50S ribosomal subunit assembly factor BipA (EC 3.6.5.-) (GTP-binding protein BipA) (bipA), Bacteroides thetaiotaomicron

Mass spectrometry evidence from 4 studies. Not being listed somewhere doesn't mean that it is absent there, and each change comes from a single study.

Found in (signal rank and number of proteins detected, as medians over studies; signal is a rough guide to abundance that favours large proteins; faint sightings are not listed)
cultured cells (Bacteroides thetaiotaomicron with Agathobacter rectalis) | no. 260 of 2000 (1 study)
cultured cells | no. 330 of 2000 (3 studies, 260 to 460)

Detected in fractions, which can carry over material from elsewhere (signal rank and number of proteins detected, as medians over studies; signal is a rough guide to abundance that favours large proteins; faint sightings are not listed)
cultured cells, membranes | no. 790 of 3200 (1 study)

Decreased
rokA (glucokinase) deletion vs wild type [whole cells of Bacteroides thetaiotaomicron VPI-5482]: 1.6-fold (n=5)